Title: pncB Nicotinate phosphoribosyltransferase in Bacillus subtilis

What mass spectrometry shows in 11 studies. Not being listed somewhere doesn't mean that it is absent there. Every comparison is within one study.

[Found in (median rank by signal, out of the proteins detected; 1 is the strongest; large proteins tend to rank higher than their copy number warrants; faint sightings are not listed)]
  pellicle biofilm  rank 340 of 2500 (1 study)
  cultured cells  rank 300 of 1700 (7 studies, 240 to 730)
  spores and germinating cells  rank 340 of 1500 (1 study)
  spores  rank 550 of 1500 (2 studies, 330 to 780)

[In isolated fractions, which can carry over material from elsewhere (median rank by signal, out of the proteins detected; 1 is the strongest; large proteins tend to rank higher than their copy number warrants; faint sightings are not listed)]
  cultured cells, soluble fraction  rank 360 of 1700 (1 study)

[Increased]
  3% ethanol (60 min) vs untreated, in stressosome deletion strain — Bacillus subtilis PY79 cells with clean deletion of rsbRA-rsbS and all other stressosome components — 1.5x (n=3)